== Proteins in exosomes released by mouse cancer cell lines (rows 1–227 of 1364) ==

Exosomes were collected from the conditioned medium of several mouse cancer cell lines, including 4T1, Eo771, 67NR, CT26, LLC and K7M2 and metastatic sublines of CT26 and LLC. They were purified by sequential centrifugation ending in ultracentrifugation at 100,000 g. Exosomes are small vesicles shed by cells that carry membrane, cytoskeletal and cytosolic proteins from the cell of origin, and they are studied as potential cancer biomarkers. The cell lines are pooled here, so the list describes a general cancer-cell exosome cargo rather than any single line.

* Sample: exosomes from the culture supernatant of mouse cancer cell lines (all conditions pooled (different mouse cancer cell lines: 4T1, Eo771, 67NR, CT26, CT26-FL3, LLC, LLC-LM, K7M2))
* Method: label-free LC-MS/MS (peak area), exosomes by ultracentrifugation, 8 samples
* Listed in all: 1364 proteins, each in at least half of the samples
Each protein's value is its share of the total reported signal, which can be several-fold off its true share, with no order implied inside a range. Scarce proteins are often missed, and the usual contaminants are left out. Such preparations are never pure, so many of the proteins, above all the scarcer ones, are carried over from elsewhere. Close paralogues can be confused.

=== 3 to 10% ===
Gene name	Accession	Description	Annotated in
Actg1	P63260	Actin, cytoplasmic 2	cytoplasm and cytoskeleton

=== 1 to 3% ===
Symbol	Accession	Protein name	Annotated in
Acta2	P62737	Actin, aortic smooth muscle	cytoplasm and cytoskeleton
Actb	E9Q5F4	Actin, cytoplasmic 1	
Actbl2	Q8BFZ3	Beta-actin-like protein 2	cytoplasm and cytoskeleton
H2ac12	Q8CGP6	Histone H2A type 1-H	nucleus and chromosome
H2ac21	Q64522	Histone H2A type 2-B	nucleus and chromosome
H2ax	P27661	Histone H2AX	nucleus and chromosome
H2az1	P0C0S6	Histone H2A.Z	nucleus and chromosome
H2bc14	P10854	Histone H2B type 1-M	nucleus and chromosome
H2bc26	Q8CGP0	Histone H2B type 3-B	nucleus and chromosome
Hist1h2aa	Q8CGP4	Histone H2A	
Hspa8	P63017	Heat shock cognate 71 kDa protein	cytoplasm and melanosome
Mfge8	P21956	Lactadherin	membrane and secreted
Rps27a	P62983	Ubiquitin-ribosomal protein eS31 fusion protein	cytoplasm and nucleus

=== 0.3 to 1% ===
Gene name	Protein id	Description	Annotated in
Ahcy	P50247	Adenosylhomocysteinase	cytoplasm and melanosome
Anxa1	P10107	Annexin A1	nucleus and cytoplasm
Anxa2	P07356	Annexin A2	secreted and extracellular space
Anxa5	P48036	Annexin A5	
Cfl1	P18760	Cofilin-1	nucleus and cytoplasm
Cfl2	P45591	Cofilin-2	nucleus and cytoplasm
Cpn1	Q9JJN5	Carboxypeptidase N catalytic chain	secreted and extracellular space
Eef1a1	P10126	Elongation factor 1-alpha 1	cytoplasm and nucleus
Eef1a2	P62631	Elongation factor 1-alpha 2	endoplasmic reticulum
Eno1	P17182	Alpha-enolase	cytoplasm and cell membrane
Fn1	A0A087WR50	Fibronectin	
Gapdh	P16858	Glyceraldehyde-3-phosphate dehydrogenase	cytoplasm and cytosol
Gcn1	E9PVA8	Stalled ribosome sensor GCN1	cytoplasm
Gm3839	S4R1W1	Glyceraldehyde-3-phosphate dehydrogenase	
Gna12	P27600	Guanine nucleotide-binding protein subunit alpha-12	cell membrane and lateral cell membrane
Gnb2	P62880	Guanine nucleotide-binding protein G(I)/G(S)/G(T) subunit beta-2	cytoplasm and perinuclear region
Gsn	P13020	Gelsolin	cytoplasm and cytoskeleton
H3-5	P02301	Histone H3.3C	nucleus and chromosome
H3c1	P68433	Histone H3.1	nucleus and chromosome
H3c2	P84228	Histone H3.2	nucleus and chromosome
H3f3a	E0CYN1	Histone H3.3	
H4c1	P62806	Histone H4	nucleus and chromosome
Hsp90aa1	P07901	Heat shock protein HSP 90-alpha	nucleus and cytoplasm
Hsp90ab1	P11499	Heat shock protein HSP 90-beta	cytoplasm and melanosome
Hspa1b	P17879	Heat shock 70 kDa protein 1B	cytoplasm and cytoskeleton
Hspa5	P20029	Endoplasmic reticulum chaperone BiP	endoplasmic reticulum and melanosome
Itgb6	B1AYG7	Integrin beta	
Ldha	P06151	L-lactate dehydrogenase A chain	cytoplasm
Lgals1	P16045	Galectin-1	secreted and extracellular space
Lum	P51885	Lumican	secreted and extracellular space
Pfn1	P62962	Profilin-1	cytoplasm and cytoskeleton
Pklr	G3X925	Pyruvate kinase	
Pkm	P52480	Pyruvate kinase PKM	cytoplasm and nucleus
Ppia	P17742	Peptidyl-prolyl cis-trans isomerase A	cytoplasm and secreted
S100a4	A0A0G2JGD2	Protein S100-A4	
S100a6	P14069	Protein S100-A6	nucleus and cytoplasm
Sdcbp	Q3TMX0	MCG4375, isoform CRA_b	
Serpinf1	P97298	Pigment epithelium-derived factor	secreted and melanosome
Sfn	O70456	14-3-3 protein sigma	cytoplasm and nucleus
Thbs1	P35441	Thrombospondin-1	secreted and cell surface
Trap1	Q9CQN1	Heat shock protein 75 kDa, mitochondrial	mitochondrion
Tuba1a	P68369	Tubulin alpha-1A chain	cytoplasm and cytoskeleton
Tuba4a	P68368	Tubulin alpha-4A chain	cytoplasm and cytoskeleton
Tuba8	Q9JJZ2	Tubulin alpha-8 chain	cytoplasm and cytoskeleton
Tubb2b	Q9CWF2	Tubulin beta-2B chain	cytoplasm and cytoskeleton
Tubb3	Q9ERD7	Tubulin beta-3 chain	cytoplasm and cytoskeleton
Tubb4a	Q9D6F9	Tubulin beta-4A chain	cytoplasm and cytoskeleton
Tubb4b	P68372	Tubulin beta-4B chain	cytoplasm and cytoskeleton
Tubb5	P99024	Tubulin beta-5 chain	cytoplasm and cytoskeleton
Tubb6	Q922F4	Tubulin beta-6 chain	cytoplasm and cytoskeleton
Ywhae	P62259	14-3-3 protein epsilon	nucleus and cytoplasm
Ywhaz	P63101	14-3-3 protein zeta/delta	cytoplasm and melanosome

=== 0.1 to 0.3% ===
Gene	Protein id	Protein name	Annotated in
1700009N14Rik	Q14AA6	GTP-binding nuclear protein Ran	
Ahnak	E9Q616	Protein Ahnak	
Akr1a1	Q9JII6	Aldo-keto reductase family 1 member A1	cytoplasm and cytosol
Arf3	P61205	ADP-ribosylation factor 3	Golgi and cytoplasm
Atp1a1	Q8VDN2	Sodium/potassium-transporting ATPase subunit alpha-1	cell membrane and basolateral cell membrane
Atp1a2	D3YYN7	Sodium/potassium-transporting ATPase subunit alpha-2	
Atp1a3	Q6PIC6	Sodium/potassium-transporting ATPase subunit alpha-3	cell membrane
BC035947	B2RQY6	BC035947 protein	
Bsg	K3W4Q8	Basigin	
Calm1	P62204	Calmodulin	
Cd44	Q3U8S1	CD44 antigen	
Cd63	P41731	CD63 antigen	cell membrane and lysosome
Cd81	P35762	CD81 antigen	cell membrane and basolateral cell membrane
Cd9	P40240	CD9 antigen	cell membrane and membrane
Clic1	Q9Z1Q5	Chloride intracellular channel protein 1	nucleus and cytoplasm
Cltc	Q68FD5	Clathrin heavy chain 1	cytoplasmic vesicle membrane and membrane
Comp	Q9R0G6	Cartilage oligomeric matrix protein	secreted and extracellular space
Eef2	P58252	Elongation factor 2	cytoplasm and nucleus
Ehd1	Q9WVK4	EH domain-containing protein 1	recycling endosome membrane and early endosome membrane
Ehd3	Q9QXY6	EH domain-containing protein 3	recycling endosome membrane and cell membrane
Eno3	P21550	Beta-enolase	cytoplasm
Epha2	Q03145	Ephrin type-A receptor 2	cell membrane and cell projection
Ezr	P26040	Ezrin	apical cell membrane and cell projection
F13b	Q07968	Coagulation factor XIII B chain	secreted
Fv4	P11370	Retrovirus-related Env polyprotein from Fv-4 locus	
Gdi2	Q61598	Rab GDP dissociation inhibitor beta	cytoplasm and membrane
Gja1	P23242	Gap junction alpha-1 protein	cell membrane and cell junction
Gm20390	E9PZF0	Nucleoside diphosphate kinase	
Gna13	P27601	Guanine nucleotide-binding protein subunit alpha-13	membrane and melanosome
Gnai1	B2RSH2	Guanine nucleotide-binding protein G(i) subunit alpha-1	nucleus and cytoplasm
Gnai2	P08752	Guanine nucleotide-binding protein G(i) subunit alpha-2	cytoplasm and cytoskeleton
Gnai3	Q9DC51	Guanine nucleotide-binding protein G(i) subunit alpha-3	cytoplasm and cell membrane
Gnal	Q8CGK7	Guanine nucleotide-binding protein G(olf) subunit alpha	cell membrane
Gnao1	P18872	Guanine nucleotide-binding protein G(o) subunit alpha	cell membrane and membrane
Gnas	P63094	Guanine nucleotide-binding protein G(s) subunit alpha isoforms short	cell membrane
Gnb1	P62874	Guanine nucleotide-binding protein G(I)/G(S)/G(T) subunit beta-1	
Gnb4	P29387	Guanine nucleotide-binding protein subunit beta-4	
Gsta1	P13745	Glutathione S-transferase A1	
H1-2	P15864	Histone H1.2	nucleus and chromosome
H1-3	P43277	Histone H1.3	nucleus and chromosome
H1-4	P43274	Histone H1.4	nucleus and chromosome
H2-D1	P01900	H-2 class I histocompatibility antigen, D-D alpha chain	membrane
H2-L	P01897	H-2 class I histocompatibility antigen, L-D alpha chain	membrane
H2-Q1	E9PX63	Protein H2-Q1	
Hsp90b1	P08113	Endoplasmin	endoplasmic reticulum and sarcoplasmic reticulum lumen
Htra1	Q9R118	Serine protease HTRA1	cell membrane and secreted
Itga3	Q62470	Integrin alpha-3	cell membrane and cell projection
Itgb1	P09055	Integrin beta-1	cell membrane and cell projection
Lgals3bp	Q07797	Galectin-3-binding protein	secreted and extracellular space
Mif	P34884	Macrophage migration inhibitory factor	secreted and cytoplasm
Msn	P26041	Moesin	cell membrane and cytoplasm
Nme1	P15532	Nucleoside diphosphate kinase A	cytoplasm and nucleus
P10404	P10404	MLV-related proviral Env polyprotein	virion membrane and cell membrane
Pdcd6ip	Q9WU78	Programmed cell death 6-interacting protein	cytoplasm and cytosol
Pgam1	Q9DBJ1	Phosphoglycerate mutase 1	
Pgk1	P09411	Phosphoglycerate kinase 1	cytoplasm and cytosol
Pgk2	P09041	Phosphoglycerate kinase 2	cytoplasm
Phgdh	Q61753	D-3-phosphoglycerate dehydrogenase	
Ppie	Q9QZH3	Peptidyl-prolyl cis-trans isomerase E	nucleus
Prdx1	P35700	Peroxiredoxin-1	cytoplasm
Rab10	P61027	Ras-related protein Rab-10	cytoplasmic vesicle membrane and Golgi
Rab12	P35283	Ras-related protein Rab-12	recycling endosome membrane and lysosome
Rab13	Q9DD03	Ras-related protein Rab-13	cell membrane and cytoplasmic vesicle membrane
Rab1a	P62821	Ras-related protein Rab-1A	Golgi and endoplasmic reticulum
Rab1b	Q9D1G1	Ras-related protein Rab-1B	cytoplasm and membrane
Rab35	Q6PHN9	Ras-related protein Rab-35	cell membrane and membrane
Rab3a	P63011	Ras-related protein Rab-3A	cytoplasm and cytosol
Rab4b	Q91ZR1	Ras-related protein Rab-4B	cell membrane and early endosome membrane
Rab8a	P55258	Ras-related protein Rab-8A	cell membrane and Golgi
Rab8b	P61028	Ras-related protein Rab-8B	cell membrane and cytoplasmic vesicle
Rac1	P63001	Ras-related C3 botulinum toxin substrate 1	cell membrane and melanosome
Rac2	Q05144	Ras-related C3 botulinum toxin substrate 2	cytoplasm and membrane
Rac3	P60764	Ras-related C3 botulinum toxin substrate 3	cytoplasm and endomembrane system
Ran	P62827	GTP-binding nuclear protein Ran	nucleus and cytoplasm
Rap1a	P62835	Ras-related protein Rap-1A	cell membrane and cell junction
Rap1b	Q99JI6	Ras-related protein Rap-1b	cell membrane and cytoplasm
Rdx	P26043	Radixin	cell membrane and cytoplasm
Rhoa	Q9QUI0	Transforming protein RhoA	cell membrane and cytoplasm
Rhoc	Q62159	Rho-related GTP-binding protein RhoC	cell membrane and cleavage furrow
Rps8	P62242	Small ribosomal subunit protein eS8	cytoplasm and membrane
S100a11	P50543	Protein S100-A11	cytoplasm and nucleus
Slc3a2	P10852	Amino acid transporter heavy chain SLC3A2	apical cell membrane and cell membrane
Thbs4	Q9Z1T2	Thrombospondin-4	endoplasmic reticulum and sarcoplasmic reticulum
Tln1	P26039	Talin-1	cell projection and ruffle membrane
Tpi1	P17751	Triosephosphate isomerase	cytoplasm
Tspan4	Q9DCK3	Tetraspanin-4	membrane
Tubal3	Q3UX10	Tubulin alpha chain-like 3	cytoplasm and cytoskeleton
Tubb1	A2AQ07	Tubulin beta-1 chain	cytoplasm and cytoskeleton
Txn	P10639	Thioredoxin	nucleus and cytoplasm
Wdr1	O88342	WD repeat-containing protein 1	cytoplasm and cytoskeleton
Ywhab	Q9CQV8	14-3-3 protein beta/alpha	cytoplasm and melanosome
Ywhag	P61982	14-3-3 protein gamma	cytoplasm and cytosol
Ywhah	P68510	14-3-3 protein eta	cytoplasm
Ywhaq	P68254	14-3-3 protein theta	cytoplasm

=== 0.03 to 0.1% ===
Gene	Accession	Protein	Annotated in
Aco1	P28271	Cytoplasmic aconitate hydratase	cytoplasm and cytosol
Actn1	Q7TPR4	Alpha-actinin-1	cytoplasm and cytoskeleton
Actn4	P57780	Alpha-actinin-4	nucleus and cytoplasm
Ahcyl1	Q80SW1	S-adenosylhomocysteine hydrolase-like protein 1	endoplasmic reticulum and cytoplasm
Ahcyl2	F8WGT1	Adenosylhomocysteinase	
Aldh1l1	Q8R0Y6	Cytosolic 10-formyltetrahydrofolate dehydrogenase	cytoplasm and cytosol
Aldoa	P05064	Fructose-bisphosphate aldolase A	cytoplasm and myofibril
Aldoart1	Q9CPQ9	Fructose-bisphosphate aldolase	
Amy1	P00687	Alpha-amylase 1	secreted
Arf2	Q8BSL7	ADP-ribosylation factor 2	Golgi
Arhgdia	Q99PT1	Rho GDP-dissociation inhibitor 1	cytoplasm
Arid1a	A2BH40	AT-rich interactive domain-containing protein 1A	nucleus
Ass1	P16460	Argininosuccinate synthase	cytoplasm and cytosol
Atic	Q9CWJ9	Bifunctional purine biosynthesis protein ATIC	cytoplasm and cytosol
Atp1a4	Q9WV27	Sodium/potassium-transporting ATPase subunit alpha-4	cell membrane
Atp1b3	P97370	Sodium/potassium-transporting ATPase subunit beta-3	apical cell membrane and basolateral cell membrane
Cap1	P40124	Adenylyl cyclase-associated protein 1	cell membrane
Cdc42	P60766	Cell division control protein 42 homolog	cell membrane and midbody
Col6a1	Q04857	Collagen alpha-1(VI) chain	secreted and extracellular space
Eef1g	Q9D8N0	Elongation factor 1-gamma	
Ehd2	Q8BH64	EH domain-containing protein 2	cell membrane and membrane
Eif4a1	P60843	Eukaryotic initiation factor 4A-I	cytoplasm and perinuclear region
Eif4a2	P10630	Eukaryotic initiation factor 4A-II	
Eno2	P17183	Gamma-enolase	cytoplasm and cell membrane
Epha4	Q03137	Ephrin type-A receptor 4	cell membrane and cell projection
Epha7	A2BDQ4	Eph receptor A7	
Ephb3	E0CYA3	Ephrin type-B receptor 3	
Esd	Q9R0P3	S-formylglutathione hydrolase	cytoplasm and cytoplasmic vesicle
F10	O88947	Coagulation factor X	secreted
Fbln1	Q08879	Fibulin-1	secreted and extracellular space
Flna	B7FAU9	Filamin, alpha	
Galk1	Q9R0N0	Galactokinase	
Gdi1	P50396	Rab GDP dissociation inhibitor alpha	cytoplasm and Golgi
Gm5478	A0A2R8VHP3	Predicted pseudogene 5478	
Gpi	P06745	Glucose-6-phosphate isomerase	cytoplasm and secreted
H1-1	P43275	Histone H1.1	nucleus and chromosome
H2-Q10	P01898	H-2 class I histocompatibility antigen, Q10 alpha chain	membrane
H2-Q4	Q8HWB2	Protein H2-Q4	
Hspg2	B1B0C7	Basement membrane-specific heparan sulfate proteoglycan core protein	
Ifitm3	Q9CQW9	Interferon-induced transmembrane protein 3	cell membrane and late endosome membrane
Ldhb	P16125	L-lactate dehydrogenase B chain	cytoplasm and mitochondrion
Mvp	Q9EQK5	Major vault protein	cytoplasm and nucleus
Myh9	Q8VDD5	Myosin-9	cytoplasm and cytoskeleton
Myl6	Q60605	Myosin light polypeptide 6	
Prdx4	O08807	Peroxiredoxin-4	cytoplasm and endoplasmic reticulum
Ptgfrn	Q9WV91	Prostaglandin F2 receptor negative regulator	endoplasmic reticulum and Golgi
Pygl	Q9ET01	Glycogen phosphorylase, liver form	cytoplasm and cytosol
Rab11b	P46638	Ras-related protein Rab-11B	recycling endosome membrane and cytoplasmic vesicle
Rab14	Q91V41	Ras-related protein Rab-14	recycling endosome and early endosome membrane
Rab5a	Q9CQD1	Ras-related protein Rab-5A	cell membrane and early endosome membrane
Rab5b	P61021	Ras-related protein Rab-5B	cell membrane and early endosome membrane
Rab5c	P35278	Ras-related protein Rab-5C	cell membrane and early endosome membrane
Rab6b	P61294	Ras-related protein Rab-6B	Golgi and endoplasmic reticulum
Rab7a	P51150	Ras-related protein Rab-7a	cytoplasmic vesicle and phagosome membrane
Rpl3	P27659	Large ribosomal subunit protein uL3	nucleus and nucleolus
Rpl3l	E9PWZ3	Large ribosomal subunit protein uL3-like	
Rpl4	Q9D8E6	Large ribosomal subunit protein uL4	cytoplasm
Rpl7	P14148	Large ribosomal subunit protein uL30	cytoplasm
Rps2	P25444	Small ribosomal subunit protein uS5	cytoplasm and nucleus
S100a10	P08207	Protein S100-A10	
Slc16a1	P53986	Monocarboxylate transporter 1	cell membrane and basolateral cell membrane
Slc1a5	Q9ESU7	Neutral amino acid transporter ASCT2	
Slc2a1	P17809	Solute carrier family 2, facilitated glucose transporter member 1	cell membrane and photoreceptor inner segment
Sult1a1	E9QNL5	Sulfotransferase	
Tfrc	Q62351	Transferrin receptor protein 1	cell membrane and melanosome
Thbs3	E9PWF0	Thrombospondin-3	
Vim	P20152	Vimentin	cytoplasm and cytoskeleton

Cytoplasmic actins, core histones, tubulins and glycolytic enzymes such as GAPDH, enolase and pyruvate kinase rank highly, alongside established vesicle markers: lactadherin (Mfge8), Hsc70 (Hspa8), HSP90-beta and annexins A2 and A5. Secreted matrix and serum-type proteins such as lumican and PEDF also rank near the top. The cells were grown in medium containing bovine serum, and serum proteins that share peptides with their mouse counterparts may inflate some of these secreted entries. Related isoforms such as smooth-muscle actin probably reflect peptides shared with the abundant cytoplasmic forms.